== Palldl1, Similar to palladin CGI-151 protein in Rattus norvegicus ==

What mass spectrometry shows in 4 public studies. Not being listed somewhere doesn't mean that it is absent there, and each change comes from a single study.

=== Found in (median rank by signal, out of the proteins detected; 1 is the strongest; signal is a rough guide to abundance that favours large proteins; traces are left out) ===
  heart: #3000 of 5500 (2 studies, 2900 to 3100)
  cardiomyocytes: #3600 of 5500 (1 study)

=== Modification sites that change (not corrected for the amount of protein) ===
  S102 phosphorylation (F1LP78): DNP vs untreated — differentiated rat L6 myotubes — 3× higher (n=4)
  S74 phosphorylation (F1LP78): aripiprazole vs untreated — differentiated rat L6 myotubes — 1.5× higher (n=4)